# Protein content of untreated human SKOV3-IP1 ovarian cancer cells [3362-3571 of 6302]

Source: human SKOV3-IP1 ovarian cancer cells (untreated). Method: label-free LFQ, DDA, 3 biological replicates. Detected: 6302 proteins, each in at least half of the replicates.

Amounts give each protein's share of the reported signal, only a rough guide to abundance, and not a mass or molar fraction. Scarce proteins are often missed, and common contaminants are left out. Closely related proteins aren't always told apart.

| symbol | accession | name | abundance (ppm) | found in |
| --- | --- | --- | --- | --- |
| FASTKD2 | Q9NYY8 | FAST kinase domain-containing protein 2, mitochondrial | 19 | 3/3 |
| LCLAT1 | Q6UWP7 | Lysocardiolipin acyltransferase 1 | 19 | 3/3 |
| EIF4ENIF1 | Q9NRA8 | Eukaryotic translation initiation factor 4E transporter | 19 | 3/3 |
| SGTB | Q96EQ0 | Small glutamine-rich tetratricopeptide repeat-containing protein beta | 19 | 3/3 |
| SMAD3 | P84022 | Mothers against decapentaplegic homolog 3 | 19 | 3/3 |
| ABCB7 | O75027 | Iron-sulfur clusters transporter ABCB7, mitochondrial | 19 | 3/3 |
| ARL8B | Q9NVJ2 | ADP-ribosylation factor-like protein 8B | 19 | 3/3 |
| PCYT2 | Q99447 | Ethanolamine-phosphate cytidylyltransferase | 19 | 3/3 |
| LSR | Q86X29 | Lipolysis-stimulated lipoprotein receptor | 19 | 3/3 |
| FYTTD1 | Q96QD9 | UAP56-interacting factor | 19 | 3/3 |
| PTPN12 | Q05209 | Tyrosine-protein phosphatase non-receptor type 12 | 19 | 3/3 |
| ADPGK | Q9BRR6 | ADP-dependent glucokinase | 19 | 3/3 |
| UBQLN2 | Q9UHD9 | Ubiquilin-2 | 19 | 3/3 |
| SAP130 | Q9H0E3 | Histone deacetylase complex subunit SAP130 | 19 | 3/3 |
| TMED1 | Q13445 | Transmembrane emp24 domain-containing protein 1 | 19 | 3/3 |
| DPH5 | Q9H2P9 | Diphthine methyl ester synthase | 19 | 3/3 |
| SLC12A2 | P55011 | Solute carrier family 12 member 2 | 19 | 3/3 |
| ANPEP | P15144 | Aminopeptidase N | 19 | 3/3 |
| MMGT1 | Q8N4V1 | ER membrane protein complex subunit 5 | 19 | 3/3 |
| CAMSAP2 | Q08AD1 | Calmodulin-regulated spectrin-associated protein 2 | 19 | 3/3 |
| DLGAP4 | Q9Y2H0 | Disks large-associated protein 4 | 19 | 3/3 |
| POU2F1/POU2F3 | P14859 | POU domain, class 2, transcription factor 1 | 19 | 3/3 |
| RAB43 | Q86YS6 | Ras-related protein Rab-43 | 19 | 3/3 |
| MGAT1 | P26572 | Alpha-1,3-mannosyl-glycoprotein 2-beta-N-acetylglucosaminyltransferase | 19 | 3/3 |
| TAOK3 | Q9H2K8 | Serine/threonine-protein kinase TAO3 | 19 | 3/3 |
| EEFSEC | P57772 | Selenocysteine-specific elongation factor | 19 | 3/3 |
| IMP4 | Q96G21 | U3 small nucleolar ribonucleoprotein protein IMP4 | 19 | 3/3 |
| TEX264 | Q9Y6I9 | Testis-expressed protein 264 | 19 | 3/3 |
| CRYZL1 | O95825 | Quinone oxidoreductase-like protein 1 | 19 | 3/3 |
| SMG9 | Q9H0W8 | Nonsense-mediated mRNA decay factor SMG9 | 19 | 3/3 |
| MSH3 | P20585 | DNA mismatch repair protein Msh3 | 19 | 3/3 |
| USP3 | Q9Y6I4 | Ubiquitin carboxyl-terminal hydrolase 3 | 19 | 3/3 |
| FXN | Q16595 | Frataxin, mitochondrial | 19 | 3/3 |
| ARPIN | Q7Z6K5 | Arpin | 19 | 3/3 |
| MAP3K7 | O43318 | Mitogen-activated protein kinase kinase kinase 7 | 19 | 3/3 |
| TRIM16 | O95361 | Tripartite motif-containing protein 16 | 19 | 3/3 |
| COMMD5 | Q9GZQ3 | COMM domain-containing protein 5 | 19 | 3/3 |
| EIF1AD | Q8N9N8 | Probable RNA-binding protein EIF1AD | 19 | 3/3 |
| ELOVL5 | Q9NYP7 | Very long chain fatty acid elongase 5 | 19 | 3/3 |
| TFCP2 | Q12800 | Alpha-globin transcription factor CP2 | 19 | 3/3 |
| KTI12 | Q96EK9 | Protein KTI12 homolog | 19 | 3/3 |
| MED14 | O60244 | Mediator of RNA polymerase II transcription subunit 14 | 19 | 3/3 |
| GCA | P28676 | Grancalcin | 19 | 3/3 |
| CAMSAP3 | Q9P1Y5 | Calmodulin-regulated spectrin-associated protein 3 | 19 | 3/3 |
| IRF2BP2 | Q7Z5L9 | Interferon regulatory factor 2-binding protein 2 | 19 | 3/3 |
| CHTF18 | Q8WVB6 | Chromosome transmission fidelity protein 18 homolog | 19 | 3/3 |
| DAPK3 | O43293 | Death-associated protein kinase 3 | 19 | 3/3 |
| ARL2BP | Q9Y2Y0 | ADP-ribosylation factor-like protein 2-binding protein | 19 | 3/3 |
| CHEK1 | O14757 | Serine/threonine-protein kinase Chk1 | 19 | 3/3 |
| ATP6V1F | Q16864 | V-type proton ATPase subunit F | 19 | 3/3 |
| MNAT1 | P51948 | CDK-activating kinase assembly factor MAT1 | 19 | 3/3 |
| PSMB10 | P40306 | Proteasome subunit beta type-10 | 19 | 3/3 |
| RP2 | O75695 | Protein XRP2 | 19 | 3/3 |
| RLIG1 | Q8N999 | RNA ligase 1 | 19 | 3/3 |
| TMEM41B | Q5BJD5 | Transmembrane protein 41B | 19 | 3/3 |
| POLR3A | O14802 | DNA-directed RNA polymerase III subunit RPC1 | 19 | 3/3 |
| AAMP | Q13685 | Angio-associated migratory cell protein | 19 | 3/3 |
| NDUFS5 | O43920 | NADH dehydrogenase [ubiquinone] iron-sulfur protein 5 | 19 | 3/3 |
| ANAPC2 | Q9UJX6 | Anaphase-promoting complex subunit 2 | 19 | 3/3 |
| FRG1 | Q14331 | Protein FRG1 | 18 | 3/3 |
| FNDC3B | Q53EP0 | Fibronectin type III domain-containing protein 3B | 18 | 3/3 |
| BCL2L13 | Q9BXK5 | Bcl-2-like protein 13 | 18 | 3/3 |
| ACSS2 | Q9NR19 | Acetyl-coenzyme A synthetase, cytoplasmic | 18 | 3/3 |
| H0YC42 | H0YC42 | Tumor protein D52 | 18 | 3/3 |
| ZNF148 | Q9UQR1 | Zinc finger protein 148 | 18 | 3/3 |
| MAIP1 | Q8WWC4 | m-AAA protease-interacting protein 1, mitochondrial | 18 | 3/3 |
| LEO1 | Q8WVC0 | RNA polymerase-associated protein LEO1 | 18 | 3/3 |
| MTA1 | Q13330 | Metastasis-associated protein MTA1 | 18 | 3/3 |
| GOLGA7 | Q7Z5G4 | Golgin subfamily A member 7 | 18 | 3/3 |
| ISG20L2 | Q9H9L3 | Interferon-stimulated 20 kDa exonuclease-like 2 | 18 | 3/3 |
| GINS2 | Q9Y248 | DNA replication complex GINS protein PSF2 | 18 | 3/3 |
| PRKAR2B | P31323 | cAMP-dependent protein kinase type II-beta regulatory subunit | 18 | 3/3 |
| DHX40 | Q8IX18 | Probable ATP-dependent RNA helicase DHX40 | 18 | 3/3 |
| MPZL1 | O95297 | Myelin protein zero-like protein 1 | 18 | 3/3 |
| LANCL2 | Q9NS86 | LanC-like protein 2 | 18 | 3/3 |
| USP48 | Q86UV5 | Ubiquitin carboxyl-terminal hydrolase 48 | 18 | 3/3 |
| TUBGCP4 | Q9UGJ1 | Gamma-tubulin complex component 4 | 18 | 3/3 |
| FBXL12 | Q9NXK8 | F-box/LRR-repeat protein 12 | 18 | 2/3 |
| CLIC3 | O95833 | Chloride intracellular channel protein 3 | 18 | 3/3 |
| CKS1B | P61024 | Cyclin-dependent kinases regulatory subunit 1 | 18 | 3/3 |
| SLC44A1 | Q8WWI5 | Choline transporter-like protein 1 | 18 | 3/3 |
| BCAP29 | Q9UHQ4 | B-cell receptor-associated protein 29 | 18 | 3/3 |
| MTHFS | P49914 | 5-formyltetrahydrofolate cyclo-ligase | 18 | 3/3 |
| IRF2BP1 | Q8IU81 | Interferon regulatory factor 2-binding protein 1 | 18 | 3/3 |
| YIF1B | Q5BJH7 | Protein YIF1B | 18 | 3/3 |
| CWC27 | Q6UX04 | Spliceosome-associated protein CWC27 homolog | 18 | 3/3 |
| VPS36 | Q86VN1 | Vacuolar protein-sorting-associated protein 36 | 18 | 3/3 |
| TNRC6B | Q9UPQ9 | Trinucleotide repeat-containing gene 6B protein | 18 | 3/3 |
| BLTP3B | A0JNW5 | Bridge-like lipid transfer protein family member 3B | 18 | 3/3 |
| THYN1 | Q9P016 | Thymocyte nuclear protein 1 | 18 | 3/3 |
| PITPNA | Q00169 | Phosphatidylinositol transfer protein alpha isoform | 18 | 3/3 |
| MRPL22 | Q9NWU5 | Large ribosomal subunit protein uL22m | 18 | 3/3 |
| COQ5 | Q5HYK3 | 2-methoxy-6-polyprenyl-1,4-benzoquinol methylase, mitochondrial | 18 | 3/3 |
| MRM1 | Q6IN84 | rRNA methyltransferase 1, mitochondrial | 18 | 3/3 |
| MYPN | Q86TC9 | Myopalladin | 18 | 3/3 |
| GTF2E1 | P29083 | General transcription factor IIE subunit 1 | 18 | 3/3 |
| POLR1B | Q9H9Y6 | DNA-directed RNA polymerase I subunit RPA2 | 18 | 3/3 |
| SCO2 | O43819 | Protein SCO2 homolog, mitochondrial | 18 | 3/3 |
| GID8 | Q9NWU2 | Glucose-induced degradation protein 8 homolog | 18 | 3/3 |
| SUGP1 | Q8IWZ8 | SURP and G-patch domain-containing protein 1 | 18 | 3/3 |
| TLE1 | Q04724 | Transducin-like enhancer protein 1 | 18 | 3/3 |
| MYO5C | Q9NQX4 | Unconventional myosin-Vc | 18 | 3/3 |
| SLC4A2 | P04920 | Anion exchange protein 2 | 18 | 3/3 |
| SMARCA1 | P28370 | SWI/SNF-related matrix-associated actin-dependent regulator of chromatin subfamily A member 1 | 18 | 3/3 |
| NAA20 | P61599 | N-alpha-acetyltransferase 20 | 18 | 3/3 |
| GTF3C2 | Q8WUA4 | General transcription factor 3C polypeptide 2 | 18 | 3/3 |
| MAZ | P56270 | Myc-associated zinc finger protein | 18 | 3/3 |
| VPS16 | Q9H269 | Vacuolar protein sorting-associated protein 16 homolog | 18 | 3/3 |
| KMT2A | Q03164 | Histone-lysine N-methyltransferase 2A | 18 | 3/3 |
| TAP2 | Q03519 | Antigen peptide transporter 2 | 18 | 3/3 |
| PDCD2 | Q16342 | Programmed cell death protein 2 | 18 | 3/3 |
| RAB3B | P20337 | Ras-related protein Rab-3B | 18 | 3/3 |
| DHX57 | Q6P158 | Putative ATP-dependent RNA helicase DHX57 | 18 | 3/3 |
| ZWILCH | Q9H900 | Protein zwilch homolog | 18 | 3/3 |
| SFSWAP | Q12872 | Splicing factor, suppressor of white-apricot homolog | 18 | 3/3 |
| PTCD1/ATP5MF | O75127 | Pentatricopeptide repeat-containing protein 1, mitochondrial | 18 | 3/3 |
| COMMD7 | Q86VX2 | COMM domain-containing protein 7 | 18 | 3/3 |
| ITSN1 | Q15811 | Intersectin-1 | 18 | 3/3 |
| METTL26 | Q96S19 | Methyltransferase-like 26 | 18 | 3/3 |
| DNAJC19 | Q96DA6 | Mitochondrial import inner membrane translocase subunit TIM14 | 18 | 3/3 |
| LACTB | P83111 | Serine beta-lactamase-like protein LACTB, mitochondrial | 18 | 3/3 |
| VPS37B | Q9H9H4 | Vacuolar protein sorting-associated protein 37B | 18 | 3/3 |
| MRPS28 | Q9Y2Q9 | Small ribosomal subunit protein bS1m | 18 | 3/3 |
| JUNB | P17275 | Transcription factor JunB | 17 | 3/3 |
| SLC33A1 | O00400 | Acetyl-coenzyme A transporter 1 | 17 | 3/3 |
| NHP2 | Q9NX24 | H/ACA ribonucleoprotein complex subunit 2 | 17 | 3/3 |
| SMC6 | Q96SB8 | Structural maintenance of chromosomes protein 6 | 17 | 3/3 |
| DRG2 | P55039 | Developmentally-regulated GTP-binding protein 2 | 17 | 3/3 |
| IREB2 | P48200 | Iron-responsive element-binding protein 2 | 17 | 3/3 |
| TRAPPC8 | Q9Y2L5 | Trafficking protein particle complex subunit 8 | 17 | 3/3 |
| GNB2 | P62879 | Guanine nucleotide-binding protein G(I)/G(S)/G(T) subunit beta-2 | 17 | 3/3 |
| CCS | O14618 | Copper chaperone for superoxide dismutase | 17 | 3/3 |
| VAMP7 | P51809 | Vesicle-associated membrane protein 7 | 17 | 3/3 |
| FAM83H | Q6ZRV2 | Protein FAM83H | 17 | 3/3 |
| VCAN | P13611 | Versican core protein | 17 | 3/3 |
| THOC1 | Q96FV9 | THO complex subunit 1 | 17 | 3/3 |
| UBE3C | Q15386 | Ubiquitin-protein ligase E3C | 17 | 3/3 |
| RUFY2 | Q8WXA3 | RUN and FYVE domain-containing protein 2 | 17 | 3/3 |
| FSTL1 | Q12841 | Follistatin-related protein 1 | 17 | 3/3 |
| MECOM | Q03112 | Histone-lysine N-methyltransferase MECOM | 17 | 3/3 |
| MBD2 | Q9UBB5 | Methyl-CpG-binding domain protein 2 | 17 | 3/3 |
| LYN | P07948 | Tyrosine-protein kinase Lyn | 17 | 3/3 |
| TRMT61A | Q96FX7 | tRNA (adenine(58)-N(1))-methyltransferase catalytic subunit TRMT61A | 17 | 3/3 |
| MICAL2 | O94851 | [F-actin]-monooxygenase MICAL2 | 17 | 3/3 |
| GPX8 | Q8TED1 | Probable glutathione peroxidase 8 | 17 | 3/3 |
| ZC2HC1A | Q96GY0 | Zinc finger C2HC domain-containing protein 1A | 17 | 3/3 |
| SSH3 | Q8TE77 | Protein phosphatase Slingshot homolog 3 | 17 | 3/3 |
| TBCC | Q15814 | Tubulin-specific chaperone C | 17 | 3/3 |
| PHC3 | Q8NDX5 | Polyhomeotic-like protein 3 | 17 | 3/3 |
| ALPP/ALPG | P05187 | Alkaline phosphatase, placental type | 17 | 3/3 |
| NMRAL1 | Q9HBL8 | NmrA-like family domain-containing protein 1 | 17 | 3/3 |
| GSK3A | P49840 | Glycogen synthase kinase-3 alpha | 17 | 3/3 |
| AFG2B | Q9BVQ7 | ATPase family gene 2 protein homolog B | 17 | 3/3 |
| IQGAP3 | Q86VI3 | Ras GTPase-activating-like protein IQGAP3 | 17 | 3/3 |
| RPS6KA4 | O75676 | Ribosomal protein S6 kinase alpha-4 | 17 | 3/3 |
| GLB1 | P16278 | Beta-galactosidase | 17 | 3/3 |
| SELENOH | Q8IZQ5 | Selenoprotein H | 17 | 3/3 |
| CHM | P24386 | Rab proteins geranylgeranyltransferase component A 1 | 17 | 3/3 |
| C11orf54 | Q9H0W9 | Ester hydrolase C11orf54 | 17 | 3/3 |
| RPS19BP1 | Q86WX3 | Active regulator of SIRT1 | 17 | 3/3 |
| CASZ1 | Q86V15 | Zinc finger protein castor homolog 1 | 17 | 3/3 |
| TRMT5 | Q32P41 | tRNA (guanine(37)-N(1))-methyltransferase | 17 | 3/3 |
| QRSL1 | Q9H0R6 | Glutamyl-tRNA(Gln) amidotransferase subunit A, mitochondrial | 17 | 3/3 |
| SMYD5 | Q6GMV2 | Protein-lysine N-trimethyltransferase SMYD5 | 17 | 3/3 |
| HK2 | P52789 | Hexokinase-2 | 17 | 3/3 |
| CSNK1E | P49674 | Casein kinase I isoform epsilon | 17 | 3/3 |
| MED24 | O75448 | Mediator of RNA polymerase II transcription subunit 24 | 17 | 3/3 |
| ARHGAP12 | Q8IWW6 | Rho GTPase-activating protein 12 | 17 | 3/3 |
| MED12 | Q93074 | Mediator of RNA polymerase II transcription subunit 12 | 17 | 3/3 |
| BNIP1 | Q12981 | Vesicle transport protein SEC20 | 17 | 3/3 |
| PDLIM2 | Q96JY6 | PDZ and LIM domain protein 2 | 17 | 3/3 |
| SH3BP4 | Q9P0V3 | SH3 domain-binding protein 4 | 17 | 3/3 |
| NSUN5 | Q96P11 | 28S rRNA (cytosine-C(5))-methyltransferase | 17 | 3/3 |
| LRRC1 | Q9BTT6 | Leucine-rich repeat-containing protein 1 | 17 | 3/3 |
| COG6 | Q9Y2V7 | Conserved oligomeric Golgi complex subunit 6 | 17 | 3/3 |
| MRI1 | Q9BV20 | Methylthioribose-1-phosphate isomerase | 17 | 3/3 |
| ZDHHC5 | Q9C0B5 | Palmitoyltransferase ZDHHC5 | 17 | 3/3 |
| TTI1 | O43156 | TELO2-interacting protein 1 homolog | 17 | 3/3 |
| NOL8 | Q76FK4 | Nucleolar protein 8 | 17 | 3/3 |
| PLBD2 | Q8NHP8 | Putative phospholipase B-like 2 | 17 | 3/3 |
| CFDP1 | Q9UEE9 | Craniofacial development protein 1 | 17 | 3/3 |
| GON7 | Q9BXV9 | EKC/KEOPS complex subunit GON7 | 17 | 3/3 |
| SSU72 | Q9NP77 | RNA polymerase II subunit A C-terminal domain phosphatase SSU72 | 17 | 3/3 |
| MARCKSL1 | P49006 | MARCKS-related protein | 17 | 3/3 |
| PAXBP1 | Q9Y5B6 | PAX3- and PAX7-binding protein 1 | 17 | 3/3 |
| ATAD1 | Q8NBU5 | Outer mitochondrial transmembrane helix translocase | 17 | 3/3 |
| DDX49 | Q9Y6V7 | Probable ATP-dependent RNA helicase DDX49 | 17 | 3/3 |
| TOM1L1 | O75674 | TOM1-like protein 1 | 17 | 3/3 |
| CRAT | P43155 | Carnitine O-acetyltransferase | 17 | 3/3 |
| KIAA2013 | Q8IYS2 | Uncharacterized protein KIAA2013 | 17 | 3/3 |
| CYBA | P13498 | Cytochrome b-245 light chain | 17 | 3/3 |
| MVK | Q03426 | Mevalonate kinase | 17 | 3/3 |
| INTS3 | Q68E01 | Integrator complex subunit 3 | 17 | 3/3 |
| COG4 | Q9H9E3 | Conserved oligomeric Golgi complex subunit 4 | 17 | 3/3 |
| USP28 | Q96RU2 | Ubiquitin carboxyl-terminal hydrolase 28 | 17 | 3/3 |
| MOCS2 | O96007 | Molybdopterin synthase catalytic subunit | 16 | 3/3 |
| CHLSN | Q9BRJ6 | Protein cholesin | 16 | 3/3 |
| KLC4 | Q9NSK0 | Kinesin light chain 4 | 16 | 3/3 |
| FARP1 | Q9Y4F1 | FERM, ARHGEF and pleckstrin domain-containing protein 1 | 16 | 3/3 |
| MED17 | Q9NVC6 | Mediator of RNA polymerase II transcription subunit 17 | 16 | 3/3 |
| MALT1 | Q9UDY8 | Mucosa-associated lymphoid tissue lymphoma translocation protein 1 | 16 | 3/3 |
| ZNF512 | Q96ME7 | Zinc finger protein 512 | 16 | 3/3 |
| ZNF598 | Q86UK7 | E3 ubiquitin-protein ligase ZNF598 | 16 | 3/3 |
| EYA3 | Q99504 | Protein phosphatase EYA3 | 16 | 3/3 |
| RDH13 | Q8NBN7 | Retinol dehydrogenase 13 | 16 | 3/3 |
| SDC4 | P31431 | Syndecan-4 | 16 | 3/3 |
| CXorf38 | Q8TB03 | Uncharacterized protein CXorf38 | 16 | 3/3 |
| ZGPAT | Q8N5A5 | Zinc finger CCCH-type with G patch domain-containing protein | 16 | 3/3 |
| KAT8 | Q9H7Z6 | Histone acetyltransferase KAT8 | 16 | 3/3 |
| FAM25G/FAM25C/FAM25A | B3EWG6 | Protein FAM25G | 16 | 3/3 |